Title: Ece2 Endothelin-converting enzyme 2 in Mus musculus

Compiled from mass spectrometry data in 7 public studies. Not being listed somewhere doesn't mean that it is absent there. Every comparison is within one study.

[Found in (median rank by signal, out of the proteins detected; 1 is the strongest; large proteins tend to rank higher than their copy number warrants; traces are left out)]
- N9 microglia | #1900 of 6300 (1 study)
- NSC-34 cells | #3900 of 6300 (1 study)
- embryonic stem cells | #4700 of 7200 (1 study)
- somites | #5000 of 7500 (1 study)
- anterior presomitic mesoderm | #5100 of 7500 (1 study)
- thalamus | #5900 of 8800 (1 study)
- hippocampus | #5900 of 8400 (1 study)

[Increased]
- 48 h of epiblast-like cell induction vs untreated — mouse embryonic stem cells (E14TG2a) differentiated towards epiblast-like cells — 1.9x (n=4)
- 72 h of epiblast-like cell induction vs untreated — mouse embryonic stem cells (E14TG2a) differentiated towards epiblast-like cells — 1.6x (n=4)

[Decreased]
- Ndufs4 knockout vs non-targeting control — allograft tumors of mouse melanoma cells grown in C57BL/6 mice — 1.3x (n=4)

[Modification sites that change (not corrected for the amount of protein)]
- T6 phosphorylation (Q80Z60-3): ruxolitinib and EPO vs EPO alone, wild-type JAK2 — mouse Ba/F3 pro-B cells expressing JAK2 — quantified only in WT EPO (n=4)
- T6 phosphorylation (Q80Z60-3): Ybx1 shRNA knockdown vs non-targeting shRNA — mouse Ba/F3 pro-B cells expressing JAK2 V617F — 3x lower (n=4)